## PF3D7_1431100 PhIL1 interacting protein PIP2 in Plasmodium falciparum [Q8ILF4]

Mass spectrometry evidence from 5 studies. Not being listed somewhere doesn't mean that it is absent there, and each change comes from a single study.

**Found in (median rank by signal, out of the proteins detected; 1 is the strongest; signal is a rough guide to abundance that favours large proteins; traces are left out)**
- gametocytes  rank 92 of 4300 (1 study)
- stage V gametocytes  rank 300 of 2300 (1 study)
- cultured cells  rank 1000 of 3800 (2 studies, 79 to 2000)

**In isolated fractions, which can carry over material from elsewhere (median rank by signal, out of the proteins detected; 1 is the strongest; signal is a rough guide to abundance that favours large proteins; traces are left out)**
- gametocytes, 25-35% sucrose fraction  rank 150 of 1600 (1 study)
- gametocytes, 35-45% sucrose fraction  rank 410 of 1700 (1 study)

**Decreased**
- GD1 knockout vs wild type, day 3 [Plasmodium falciparum gametocytes in cultured human red blood cells]: 6.3-fold (n=5)
- GD1 knockout vs wild type, day 5 [Plasmodium falciparum gametocytes in cultured human red blood cells]: 6-fold (n=5)

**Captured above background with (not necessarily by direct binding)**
- Pfs230-FLAG pull-down vs wild-type (untagged) pull-down [anti-FLAG pull-downs from stage V gametocytes of Plasmodium falciparum NF54/iGP2]: 3.3-fold (n=3)